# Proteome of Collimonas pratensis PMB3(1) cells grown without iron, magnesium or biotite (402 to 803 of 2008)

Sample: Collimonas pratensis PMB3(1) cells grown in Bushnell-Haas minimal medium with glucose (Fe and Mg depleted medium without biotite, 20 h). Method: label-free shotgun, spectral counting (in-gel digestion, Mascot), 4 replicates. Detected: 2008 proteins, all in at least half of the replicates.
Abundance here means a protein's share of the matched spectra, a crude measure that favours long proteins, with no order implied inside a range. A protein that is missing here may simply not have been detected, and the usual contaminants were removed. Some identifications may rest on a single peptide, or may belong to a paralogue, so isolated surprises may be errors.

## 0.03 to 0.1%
- aroB (3-dehydroquinate synthase,Shikimate kinase)
- COLLI_v1_100029 (Amino-acid acetyltransferase)
- COLLI_v1_10010 (1-deoxy-D-xylulose 5-phosphate:thiol sulfurtransferase)
- COLLI_v1_10013 (Non-specific DNA-binding protein Dps / Iron-binding ferritin-like antioxidant protein / Ferroxidase)
- COLLI_v1_10023 (putative 3-mercaptopyruvate sulfurtransferase)
- COLLI_v1_10033 (glycolate dehydrogenase, putative FAD-linked subunit)
- COLLI_v1_10034 (glycolate dehydrogenase, putative FAD-binding subunit)
- COLLI_v1_10044 (glycerol kinase)
- COLLI_v1_10052 (putative Protein ElaB)
- COLLI_v1_10067 (AhpC/TSA family protein)
- COLLI_v1_10069 (PfkB carbohydrate kinase family protein)
- COLLI_v1_10085 (glutamate-1-semialdehyde aminotransferase)
- COLLI_v1_10097 (Aspartate carbamoyltransferase)
- COLLI_v1_10098 (Dihydroorotase-like protein)
- COLLI_v1_10101 (dTDP-glucose 4,6-dehydratase 1)
- COLLI_v1_10103 (dTDP-4-dehydrorhamnose 3,5-epimerase)
- COLLI_v1_10104 (dTDP-4-dehydrorhamnose reductase)
- COLLI_v1_10108 (Glycosyl transferase)
- COLLI_v1_10114 (DNA-binding protein H-NS)
- COLLI_v1_10115 (Phosphoglucomutase)
- COLLI_v1_10122 (dTDP-4-dehydro-6-deoxy-D-glucose transaminase)
- COLLI_v1_10139 (Type I secretion outer membrane protein, TolC precursor)
- COLLI_v1_10141 (L-isoaspartyl protein carboxyl methyltransferase)
- COLLI_v1_10163 (Flp pilus assembly protein RcpC/CpaB)
- COLLI_v1_10164 (Bacterial type II and III secretion system family protein)
- COLLI_v1_10165 (AAA domain protein)
- COLLI_v1_10166 (Type II/IV secretion system family protein)
- COLLI_v1_1050001 (MotA/TolQ/ExbB proton channel family protein)
- COLLI_v1_110005 (Periplasmic binding s and sugar binding domain of LacI family protein)
- COLLI_v1_110009 (ABC transporter family protein)
- COLLI_v1_110039 (Pyrimidine-specific ribonucleoside hydrolase RihA)
- COLLI_v1_110040 (chorismate synthase)
- COLLI_v1_110046 (Putative lipoprotein)
- COLLI_v1_110059 (Peptidase S49 family protein)
- COLLI_v1_120006 (beta-ketoacyl-[acyl carrier protein] synthase III)
- COLLI_v1_120008 (3-oxoacyl-[acyl-carrier-protein] reductase FabG)
- COLLI_v1_120009 (acyl carrier protein)
- COLLI_v1_120014 (Sigma factor RpoE negative regulatory protein RseB precursor)
- COLLI_v1_120018 (signal peptidase I)
- COLLI_v1_120019 (Putative transmembrane protein)
- COLLI_v1_120020 (Ribonuclease III)
- COLLI_v1_130071 (Penicillin-insensitive transglycosylase / Penicillin-sensitive transpeptidase)
- COLLI_v1_130079 (NitT/TauT family transport system substrate-binding protein)
- COLLI_v1_130104 (conserved exported protein of unknown function)
- COLLI_v1_140007 (Methylmalonate-semialdehyde dehydrogenase [acylating])
- COLLI_v1_140017 (Elongation factor P)
- COLLI_v1_140026 (inorganic pyrophosphatase)
- COLLI_v1_140038 (2-hydroxy-1,4-benzoquinone reductase)
- COLLI_v1_140040 (conserved exported protein of unknown function)
- COLLI_v1_140044 (Capsule polysaccharide export protein)
- COLLI_v1_140050 (Endoglucanase)
- COLLI_v1_140053 (Glycosyltransferase, WecB/TagA/CpsF family protein)
- COLLI_v1_140067 (thioredoxin reductase)
- COLLI_v1_170054 (Mg(2(+)) importing P-type ATPase)
- COLLI_v1_170062 (N-Acetyl-D-glucosamine ABC transport system, sugar-binding protein)
- COLLI_v1_170084 (Efflux pump membrane transporter BepE)
- COLLI_v1_170216 (putative fructose-bisphosphate aldolase class 1)
- COLLI_v1_170217 (Pyrophosphate--fructose 6-phosphate 1-phosphotransferase)
- COLLI_v1_170234 (putative NAD(P)-binding oxidoreductase with NAD(P)-binding Rossmann-fold domain)
- COLLI_v1_170235 (Outer membrane lipoprotein pcp)
- COLLI_v1_170244 (Vault inter-alpha-trypsin domain protein)
- COLLI_v1_170251 (2-aminoadipate transaminase)
- COLLI_v1_170289 (putative heme-binding protein GlcG)
- COLLI_v1_170290 (carbamoyl phosphate synthetase subunit alpha)
- COLLI_v1_170294 (Putative YhbY family RNA-binding protein)
- COLLI_v1_170297 (ATP-dependent zinc metalloprotease FtsH)
- COLLI_v1_180002 (ATP-dependent RNA helicase RhlE)
- COLLI_v1_180008 (30S ribosomal subunit protein S6)
- COLLI_v1_180013 (Phosphate transport regulator (distant homolog of PhoU))
- COLLI_v1_180032 (undecaprenyl-phosphate 4-deoxy-4-formamido-L-arabinose transferase)
- COLLI_v1_180038 (glutamate--pyruvate aminotransferase AlaA)
- COLLI_v1_180040 (LprI domain-containing protein)
- COLLI_v1_180042 (Protein YicC)
- COLLI_v1_180053 (Efflux transporter, RND family, MFP subunit)
- COLLI_v1_180057 (ATP-dependent Clp protease proteolytic subunit)
- COLLI_v1_180103 (Zinc-type alcohol dehydrogenase-like protein)
- COLLI_v1_180121 (Urocanate hydratase)
- COLLI_v1_180138 (CHRD domain protein)
- COLLI_v1_180176 (23S rRNA 2\'-O-ribose G2251 methyltransferase)
- COLLI_v1_180181 (peptidyl-prolyl cis-trans isomerase A)
- COLLI_v1_180182 (cysteine--tRNA ligase)
- COLLI_v1_180184 (acetyl-CoA carboxyltransferase subunit alpha)
- COLLI_v1_190011 (bifunctional (p)ppGpp synthase/hydrolase SpoT)
- COLLI_v1_190012 (DNA-directed RNA polymerase subunit omega)
- COLLI_v1_190013 (guanylate kinase)
- COLLI_v1_190015 (Threonine synthase)
- COLLI_v1_190105 (Ureidoglycolate lyase)
- COLLI_v1_190119 (Paraquat-inducible protein B)
- COLLI_v1_190124 (Xaa-Pro aminopeptidase)
- COLLI_v1_200054 (formyl-CoA transferase, NAD(P)-binding oxalate)
- COLLI_v1_200076 (EPS I polysaccharide export outer membrane protein EpsA)
- COLLI_v1_20012 (putative ribosomal protein)
- COLLI_v1_200143 (ATP phosphoribosyltransferase regulatory subunit)
- COLLI_v1_200148 (RNA-binding protein Hfq)
- COLLI_v1_200149 (50S ribosomal subunit stability factor)
- COLLI_v1_20015 (thioredoxin 1)
- COLLI_v1_200154 (Helix-turn-helix domain protein)
- COLLI_v1_200159 (23S rRNA (uracil(1939)-C(5))-methyltransferase RlmD)
- COLLI_v1_200161 (LysM domain protein)
- COLLI_v1_200187 (Aminotransferase class-V family protein)
- COLLI_v1_200192 (acetyl-CoA carboxyltransferase subunit beta)
- COLLI_v1_200193 (Tryptophan synthase alpha chain)
- COLLI_v1_200200 (3-isopropylmalate dehydratase subunit LeuD)
- COLLI_v1_200224 (Putative lipoprotein)
- COLLI_v1_200232 (Tat (Twin-arginine translocation) pathway signal sequence domain protein)
- COLLI_v1_200278 (DNA-binding transcriptional dual regulator OmpR)
- COLLI_v1_20029 (Putative hemagglutinin-related protein)
- COLLI_v1_200294 (Poly(3-hydroxyalkanoate) polymerase subunit PhaC)
- COLLI_v1_200320 (Succinate dehydrogenase cytochrome b-556 subunit)
- COLLI_v1_200326 (conserved protein of unknown function)
- COLLI_v1_200397 (Solute-binding protein Rfer_1840)
- COLLI_v1_200406 (Various polyols ABC transporter, periplasmic substrate-binding protein)
- COLLI_v1_20049 (bifunctional 5,10-methylene-tetrahydrofolate dehydrogenase/ 5,10-methylene-tetrahydrofolate cyclohydrolase)
- COLLI_v1_20050 (Glutamate--cysteine ligase)
- COLLI_v1_20055 (3-demethylubiquinone-9 3-methyltransferase family protein)
- COLLI_v1_20059 (Organic hydroperoxide resistance protein)
- COLLI_v1_20072 (Chain length determinant family protein)
- COLLI_v1_20074 (Putative glutamate--cysteine ligase 2)
- COLLI_v1_20081 (ATP-dependent RNA helicase RhlE)
- COLLI_v1_20084 (Flavodoxin FldP)
- COLLI_v1_20096 (Ribosomal silencing factor RsfS)
- COLLI_v1_20101 (AAA domain-containing protein)
- COLLI_v1_20186 (ATP-binding protein Uup)
- COLLI_v1_20192 (30S ribosomal protein S20)
- COLLI_v1_20221 (metalloprotease TldD)
- COLLI_v1_20280 (Intracellular protease, PfpI family protein)
- COLLI_v1_20281 (GTP cyclohydrolase 1)
- COLLI_v1_20284 (Metallo-beta-lactamase superfamily protein)
- COLLI_v1_210001 (DNA mismatch repair protein MutS)
- COLLI_v1_210006 (Cupin superfamily protein)
- COLLI_v1_210013 (Tryptophan--tRNA ligase)
- COLLI_v1_210062 (GTP pyrophosphokinase)
- COLLI_v1_210064 (Alpha/beta hydrolase fold family protein)
- COLLI_v1_210066 (acetyl-CoA:acetoacetyl-CoA transferase subunit beta)
- COLLI_v1_210079 (Beta-ketoacyl synthase, C-terminal domain protein)
- COLLI_v1_210089 (NADH-quinone oxidoreductase subunit I)
- COLLI_v1_210095 (NADH-quinone oxidoreductase subunit C)
- COLLI_v1_210096 (NADH-quinone oxidoreductase subunit B)
- COLLI_v1_220047 (isocitrate lyase)
- COLLI_v1_240008 (ATP-dependent Clp protease proteolytic subunit)
- COLLI_v1_240014 (Elastase)
- COLLI_v1_240037 (NADPH dehydrogenase)
- COLLI_v1_240042 (N-terminal domain of DJ-1_PfpI family protein)
- COLLI_v1_240047 (phenylalanine--tRNA ligase subunit alpha)
- COLLI_v1_240048 (50S ribosomal subunit protein L20)
- COLLI_v1_240050 (translation initiation factor IF-3)
- COLLI_v1_240056 (Efflux transporter, outer membrane factor (OMF) lipo, NodT family protein)
- COLLI_v1_240057 (Heavy metal efflux pump, CzcA family protein)
- COLLI_v1_240080 (Glucoamylase)
- COLLI_v1_260044 (DNA-binding transcriptional repressor YebK)
- COLLI_v1_260046 (PfkB carbohydrate kinase family protein)
- COLLI_v1_260051 (NADP(+)-dependent glucose-6-phosphate dehydrogenase)
- COLLI_v1_260064 (Uncharacterized ABC transporter ATP-binding protein HI_1051)
- COLLI_v1_260068 (osmoregulated periplasmic glucans (OPGs) biosynthesis protein G)
- COLLI_v1_260109 (Sugar (And other) transporter family protein)
- COLLI_v1_260110 (phosphoribosylglycinamide formyltransferase 2)
- COLLI_v1_260111 (L-aspartate oxidase)
- COLLI_v1_260116 (Nicotinate-nucleotide pyrophosphorylase [carboxylating])
- COLLI_v1_260117 (quinolinate synthase)
- COLLI_v1_260251 (GMP synthetase)
- COLLI_v1_260271 (Outer membrane protein H precursor)
- COLLI_v1_260287 (Cyanophycin synthetase)
- COLLI_v1_260308 (Alpha-ketoglutaric semialdehyde dehydrogenase 2)
- COLLI_v1_260313 (Multiple sugar-binding periplasmic protein SbpA)
- COLLI_v1_260318 (ribose-5-phosphate isomerase A)
- COLLI_v1_260321 (UTP--glucose-1-phosphate uridylyltransferase)
- COLLI_v1_260322 (DNA ligase)
- COLLI_v1_260323 (Cell division protein ZipA)
- COLLI_v1_260325 (N-succinyl-L,L-diaminopimelate aminotransferase alternative)
- COLLI_v1_260334 (cystine ABC transporter periplasmic binding protein)
- COLLI_v1_270024 (branched chain amino acid/phenylalanine ABC transporter ATP binding subunit LivF)
- COLLI_v1_270025 (branched chain amino acid/phenylalanine ABC transporter ATP binding subunit LivG)
- COLLI_v1_270039 (Barstar family protein)
- COLLI_v1_270043 (Type VI secretion system protein ImpK)
- COLLI_v1_270044 (ImpA-related N-terminal family protein)
- COLLI_v1_270049 (putative type VI secretion system)
- COLLI_v1_270051 (Protein ImpG/VasA)
- COLLI_v1_270057 (Barstar (Barnase inhibitor))
- COLLI_v1_270062 (Lipo domain protein)
- COLLI_v1_270065 (conserved protein of unknown function)
- COLLI_v1_270068 (conserved protein of unknown function)
- COLLI_v1_270076 (Ferric siderophore transport system, biopolymer transport protein ExbB)
- COLLI_v1_270105 (Glycine-zipper containing OmpA-like membrane domain protein)
- COLLI_v1_280002 (DNA-binding dual transcriptional regulator OmpR)
- COLLI_v1_280013 (fumarase C)
- COLLI_v1_280022 (30S ribosomal subunit protein S16)
- COLLI_v1_280032 (Dihydrolipoamide acetyltransferase component of pyruvate dehydrogenase complex)
- COLLI_v1_280057 (acyl-CoA dehydrogenase)
- COLLI_v1_280069 (Aldo-keto reductase)
- COLLI_v1_280093 (Periplasmic binding domain protein)
- COLLI_v1_290007 (Phosphoglycolate phosphatase)
- COLLI_v1_290030 (Transcriptional regulatory protein QseB)
- COLLI_v1_290036 (putative PhnB protein)
- COLLI_v1_300004 (2-methylisocitrate lyase)
- COLLI_v1_30007 (Bacterial regulatory helix-turn-helix, lysR family protein)
- COLLI_v1_30023 (Ferric siderophore transport system, periplasmic binding protein TonB)
- COLLI_v1_350023 (Riboflavin synthase)
- COLLI_v1_370002 (3-hydroxy acid dehydrogenase)
- COLLI_v1_370004 (Tol-Pal system protein TolQ)
- COLLI_v1_370029 (Quinone oxidoreductase)
- COLLI_v1_370034 (NADH dehydrogenase)
- COLLI_v1_370041 (Conserved region in glutamate synthase family protein)
- COLLI_v1_370046 (6,7-dimethyl-8-ribityllumazine synthase)
- COLLI_v1_380017 (Putative 3-oxopropanoate dehydrogenase)
- COLLI_v1_380026 (fused DNA-binding transcriptional repressor/proline dehydrogenase/1-pyrroline-5-carboxylate dehydrogenase PutA)
- COLLI_v1_380038 (Phosphoenolpyruvate carboxykinase)
- COLLI_v1_380067 (Membrane protein insertase YidC)
- COLLI_v1_400032 (conserved exported protein of unknown function)
- COLLI_v1_400072 (Aldo/keto reductase family protein)
- COLLI_v1_400083 (conserved exported protein of unknown function)
- COLLI_v1_400100 (putative luciferase-like monooxygenase)
- COLLI_v1_410021 (Aspartate-alanine antiporter)
- COLLI_v1_410070 (Peptidase M3 family protein)
- COLLI_v1_410096 (Dipeptidyl aminopeptidase BI)
- COLLI_v1_420040 (DNA-binding domain of ModE / Molybdate-binding domain of ModE)
- COLLI_v1_430013 (Alpha/beta hydrolase fold family protein)
- COLLI_v1_440017 (ATP synthase subunit delta)
- COLLI_v1_440021 (ATP synthase F1 complex subunit epsilon)
- COLLI_v1_440034 (NADP(+)-dependent succinate-semialdehyde dehydrogenase)
- COLLI_v1_440080 (Recombination-associated protein RdgC)
- COLLI_v1_450004 (conserved protein of unknown function)
- COLLI_v1_460005 (Sporulation related domain protein)
- COLLI_v1_460011 (Acyl-CoA dehydrogenase, short-chain specific)
- COLLI_v1_460018 (Methylcrotonyl-CoA carboxylase carboxyl transferase subunit)
- COLLI_v1_460029 (Propionyl-CoA carboxylase alpha chain)
- COLLI_v1_460044 (META domain protein)
- COLLI_v1_460099 (Acetylglutamate kinase)
- COLLI_v1_460127 (Protein LemA)
- COLLI_v1_460149 (Glutamate--cysteine ligase , divergent, of Alpha- and Beta-proteobacteria type)
- COLLI_v1_460158 (conserved protein of unknown function)
- COLLI_v1_460159 (SpoVR-like protein)
- COLLI_v1_460184 (orotate phosphoribosyltransferase)
- COLLI_v1_460220 (Patatin-like phospholipase family protein)
- COLLI_v1_460246 (Uncharacterized outer-membrane protein y4mB)
- COLLI_v1_460250 (Receptor ligand binding region family protein)
- COLLI_v1_460259 (2,3-bisphosphoglycerate-dependent phosphoglycerate mutase)
- COLLI_v1_460260 (Rhodanese-related sulfurtransferase)
- COLLI_v1_460273 (General secretion pathway protein D)
- COLLI_v1_460284 (Cobalamin synthesis cobW C-terminal domain protein)
- COLLI_v1_460300 (5,10-methylenetetrahydrofolate reductase)
- COLLI_v1_470048 (L-glutamine--D-fructose-6-phosphate aminotransferase)
- COLLI_v1_470050 (fused N-acetylglucosamine-1-phosphate uridyltransferase and glucosamine-1-phosphate acetyltransferase)
- COLLI_v1_480011 (30S ribosomal subunit protein S12)
- COLLI_v1_490001 (30S ribosomal subunit protein S10)
- COLLI_v1_490006 (30S ribosomal subunit protein S19)
- COLLI_v1_490011 (50S ribosomal subunit protein L29)
- COLLI_v1_490023 (Sec translocon subunit SecY)
- COLLI_v1_490026 (30S ribosomal subunit protein S11)
- COLLI_v1_490029 (50S ribosomal subunit protein L17)
- COLLI_v1_490035 (Delta-aminolevulinic acid dehydratase)
- COLLI_v1_490052 (conserved protein of unknown function)
- COLLI_v1_490054 (Type IV pilus inner membrane component PilM)
- COLLI_v1_490055 (Type IV pilus biogenesis protein PilN)
- COLLI_v1_490064 (lipopolysaccharide transport system ATP binding protein)
- COLLI_v1_490068 (D-arabinose 5-phosphate isomerase KdsD)
- COLLI_v1_490087 (Glutathione S-transferase)
- COLLI_v1_490093 (TonB-dependent receptor)
- COLLI_v1_490108 (intermembrane phospholipid transport system, substrate binding protein MlaD)
- COLLI_v1_490109 (VacJ like lipofamily protein)
- COLLI_v1_490115 (UDP-N-acetylglucosamine 1-carboxyvinyltransferase)
- COLLI_v1_490121 (1-(5-phosphoribosyl)-5-[(5-phosphoribosylamino)methylideneamino] imidazole-4-carboxamide isomerase)
- COLLI_v1_490150 (Putative lipoprotein)
- COLLI_v1_490154 (Entericidin EcnA/B family protein)
- COLLI_v1_490181 (Bacterial regulatory, Fis family protein)
- COLLI_v1_500007 (redox-responsive ATPase YchF)
- COLLI_v1_500040 (bifunctional 2-octaprenyl-6-methoxy-1,4-benzoquinone methylase and S-adenosylmethionine:2-DMK methyltransferase)
- COLLI_v1_500045 (putrescine ABC transporter ATP binding subunit)
- COLLI_v1_500060 (Ubiquinol-cytochrome c reductase iron-sulfur subunit)
- COLLI_v1_500061 (Cytochrome b)
- COLLI_v1_500062 (Cytochrome c1)
- COLLI_v1_50051 (Glycine zipper 2TM domain protein)
- COLLI_v1_510007 (OmpW family protein)
- COLLI_v1_520005 (DNA recombination/repair protein RecA)
- COLLI_v1_540005 (Transglutaminase-like superfamily protein)
- COLLI_v1_540017 (poly(A) polymerase I)
- COLLI_v1_540025 (chaperone protein DnaJ)
- COLLI_v1_540027 (Protein GrpE)
- COLLI_v1_540036 (Outer membrane protein assembly factor BamE)
- COLLI_v1_540037 (4-hydroxy-tetrahydrodipicolinate reductase)
- COLLI_v1_540045 (Gamma-glutamyl phosphate reductase)
- COLLI_v1_540048 (Ribosomal RNA large subunit methyltransferase L)
- COLLI_v1_540079 (50S ribosomal subunit protein L27)
- COLLI_v1_540083 (M61 glycyl aminopeptidase family protein)
- COLLI_v1_540086 (Thiol:disulfide interchange protein)
- COLLI_v1_540091 (Response regulator)
- COLLI_v1_540092 (FecR family protein)
- COLLI_v1_550009 (Cell division protein ZapD)
- COLLI_v1_550026 (D-alanine--D-alanine ligase B)
- COLLI_v1_550030 (UDP-N-acetylmuramoylalanine--D-glutamate ligase)
- COLLI_v1_550046 (Tyrosine--tRNA ligase)
- COLLI_v1_550066 (dihydroorotase)
- COLLI_v1_550097 (Lipid A deacylase)
- COLLI_v1_560022 (NADPH-dependent curcumin reductase)
- COLLI_v1_560052 (Bacterial type II and III secretion system family protein)
- COLLI_v1_560070 (cytochrome bo3 ubiquinol oxidase subunit 2)
- COLLI_v1_560120 (M42 glutamyl aminopeptidase family protein)
- COLLI_v1_570062 (Tli4_C domain-containing protein)
- COLLI_v1_570063 (conserved protein of unknown function)
- COLLI_v1_620030 (Ribosomal large subunit pseudouridine synthase B)
- COLLI_v1_630021 (Glycine zipper 2TM domain protein)
- COLLI_v1_630026 (glutamate--tRNA ligase)
- COLLI_v1_630030 (Iron-sulfur cluster carrier protein)
- COLLI_v1_640003 (Sulfite reductase (NADPH) hemoprotein beta-component)
- COLLI_v1_640006 (sulfate adenylyltransferase subunit 2)
- COLLI_v1_640030 (DNA-binding transcriptional dual regulator NtrC)
- COLLI_v1_640042 (Hydroxymethylpyrimidine ABC transporter)
- COLLI_v1_670017 (Mg(2(+)) importing P-type ATPase)
- COLLI_v1_680045 (Receptor ligand binding region family protein)
- COLLI_v1_680048 (Peptidase M13 family protein)
- COLLI_v1_680056 (conserved exported protein of unknown function)
- COLLI_v1_680062 (putative signal peptide protein)
- COLLI_v1_680097 (CorC-HlyC family protein YbeX)
- COLLI_v1_680103 (PhoH-like protein)
- COLLI_v1_680111 (Type IV fimbrial biogenesis protein PilY1)
- COLLI_v1_690027 (Chorismate mutase / Prephenate dehydratase)
- COLLI_v1_690028 (Histidinol-phosphate aminotransferase 1)
- COLLI_v1_690036 (Lipopolysaccharide assembly protein B)
- COLLI_v1_690037 (UDP-glucose 6-dehydrogenase)
- COLLI_v1_690040 (cysteine synthase B)
- COLLI_v1_70054 (30S ribosomal subunit protein S15)
- COLLI_v1_70068 (Peptidyl-prolyl cis-trans isomerase)
- COLLI_v1_720005 (L-methionine/D-methionine ABC transporter membrane anchored binding protein)
- COLLI_v1_740029 (Indole-3-glycerol phosphate synthase)
- COLLI_v1_740032 (Anthranilate synthase component 1 (intraspecies signalling))
- COLLI_v1_740038 (Universal stress family protein)
- COLLI_v1_740039 (putative enoyl-CoA hydratase)
- COLLI_v1_90017 (dihydroorotate dehydrogenase, type 2)

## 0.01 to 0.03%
- COLLI_v1_10062 (Glutathione S-transferase family protein)
- COLLI_v1_10110 (Serine acetyltransferase)
- COLLI_v1_10130 (3-deoxy-D-manno-oct-2-ulosonic acid (Kdo) hydroxylase family protein)
- COLLI_v1_110006 (xylulokinase)
- COLLI_v1_110036 (Inosine-5\'-monophosphate dehydrogenase)
- COLLI_v1_120007 ([acyl-carrier-protein] S-malonyltransferase)
- COLLI_v1_130063 (Asp-tRNAAsn/Glu-tRNAGln amidotransferase A subunit and related amidases)
- COLLI_v1_130090 (TonB family C-terminal domain protein)
- COLLI_v1_140022 (cytochrome bd-I ubiquinol oxidase subunit II)
- COLLI_v1_170056 (SIS domain protein)
- COLLI_v1_170276 (Polyhydroxyalkanoate depolymerase, intracellular family protein)
- COLLI_v1_180010 (30S ribosomal protein S18)
- COLLI_v1_180106 (Linearmycin resistance ATP-binding protein LnrL)
- COLLI_v1_190114 (Adenylate cyclase)
- COLLI_v1_200049 (AcrR family transcriptional regulator)
- COLLI_v1_200055 (oxalyl-CoA oxalate decarboxylase)
- COLLI_v1_200117 (Diguanylate cyclase domain protein)
- COLLI_v1_200217 (NMT1/THI5 like family protein)
- COLLI_v1_200292
- COLLI_v1_200324 (conserved exported protein of unknown function)
- COLLI_v1_200373 (6-phosphogluconate dehydrogenase, NAD(+)-dependent, decarboxylating)
- COLLI_v1_200416 (Phospholipase/lecithinase/hemolysin)
- COLLI_v1_20105 (conserved exported protein of unknown function)
- COLLI_v1_20123 (Putative ATP-binding protein)
- COLLI_v1_20194 (conserved exported protein of unknown function)
- COLLI_v1_20219 (putative exported protein)
- COLLI_v1_240081 (trehalose-6-phosphate synthase)
- COLLI_v1_260030 (Membrane-bound lytic murein transglycosylase D precursor)
- COLLI_v1_260057 (Formyltetrahydrofolate deformylase)
- COLLI_v1_260066 (Glucans biosynthesis protein D 2)
- COLLI_v1_260075 (ATP-dependent RNA helicase HrpA)
- COLLI_v1_260079 (C4 dicarboxylate/orotate:H(+) symporter)
- COLLI_v1_260099 (Adenine deaminase)
- COLLI_v1_260118 (conserved protein of unknown function)
- COLLI_v1_260282 (methionine aminopeptidase)
- COLLI_v1_260310 (L-arabonate dehydratase)
- COLLI_v1_260336 (Polyphosphate kinase)
- COLLI_v1_260354 (Phosphatidylserine decarboxylase proenzyme)
- COLLI_v1_270087 (Short chain dehydrogenase family protein)
- COLLI_v1_30014 (Glutathione import ATP-binding protein GsiA)
- COLLI_v1_380022 (AsmA family protein YhjG)
- COLLI_v1_380039 (D-3-phosphoglycerate dehydrogenase)
- COLLI_v1_40005 (Prolyl endopeptidase)
- COLLI_v1_40015
- COLLI_v1_410010 (Proline iminopeptidase)
- COLLI_v1_410118 (conserved exported protein of unknown function)
- COLLI_v1_460142 (conserved exported protein of unknown function)
- COLLI_v1_460170 (Methionine synthase (homocysteine-N5-methyltetrahydrofolate transmethylase, B12-dependent))
- COLLI_v1_460315 (LSU ribosomal protein L17p)
- COLLI_v1_490010 (50S ribosomal subunit protein L16)
- COLLI_v1_490016 (30S ribosomal subunit protein S14)
- COLLI_v1_490036 (putative GTP-binding protein EngB)
- COLLI_v1_490095 (Glutathione S-transferase)
- COLLI_v1_490106 (intermembrane phospholipid transport system, ATP binding subunit MlaF)
- COLLI_v1_490187 (conserved protein of unknown function)
- COLLI_v1_500023 (7-cyano-7-deazaguanine reductase)
- COLLI_v1_500043 (ubiquinone biosynthesis protein UbiB)
- COLLI_v1_50048 (iron-sulfur cluster biosynthesis chaperone HscA)
- COLLI_v1_510029 (Type IV pilin PilA)
- COLLI_v1_520011 (Aldehyde dehydrogenase family protein)
- COLLI_v1_540010 (A predicted alpha-helical domain with a conserved ER motif family protein)
- COLLI_v1_540023 (carbonic anhydrase 2)
- COLLI_v1_540063 (Response regulator protein PilR)
- COLLI_v1_540080 (50S ribosomal subunit protein L21)
- COLLI_v1_550028 (N-acetylglucosaminyl transferase)
- COLLI_v1_550032 (D-alanyl-D-alanine-adding enzyme)
- COLLI_v1_550033 (UDP-N-acetylmuramoyl-L-alanyl-D-glutamate--2, 6-diaminopimelate ligase)
- COLLI_v1_550095 (Hippurate hydrolase)
- COLLI_v1_680071 (conserved exported protein of unknown function)
- COLLI_v1_680078 (pyridine nucleotide transhydrogenase subunit beta)
- COLLI_v1_690030 (3-phosphoshikimate 1-carboxyvinyltransferase)
- COLLI_v1_690038 (D-beta-D-heptose 7-phosphate kinase)
- COLLI_v1_690044 (Membrane-bound lytic murein transglycosylase B)
- COLLI_v1_70064 (Glyoxylate reductase)
- COLLI_v1_730010 (SPFH domain / Band 7 family protein)